SPBC12C2.07c (Spermidine synthase) in Schizosaccharomyces pombe

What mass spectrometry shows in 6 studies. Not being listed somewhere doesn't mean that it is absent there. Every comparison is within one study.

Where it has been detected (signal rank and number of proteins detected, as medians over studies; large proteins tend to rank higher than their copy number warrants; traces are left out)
- cultured cells	#200 of 1800 (4 studies, 110 to 260)

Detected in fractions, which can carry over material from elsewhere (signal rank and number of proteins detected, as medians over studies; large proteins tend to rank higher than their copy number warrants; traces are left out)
- cultured cells, culture medium	#300 of 2800 (1 study)

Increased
- phosphate starvation for 12 h vs phosphate-replete medium, in culture medium of Schizosaccharomyces pombe cells grown in defined synthetic medium for 12 h: 5.5x (n=3)

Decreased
- phosphate-free medium for 8 h vs before starvation, in Schizosaccharomyces pombe whole-cell lysates: 1.6x
- phosphate-free medium for 12 h vs before starvation, in Schizosaccharomyces pombe whole-cell lysates: 2x
- phosphate-free medium for 24 h vs before starvation, in Schizosaccharomyces pombe whole-cell lysates: 2.9x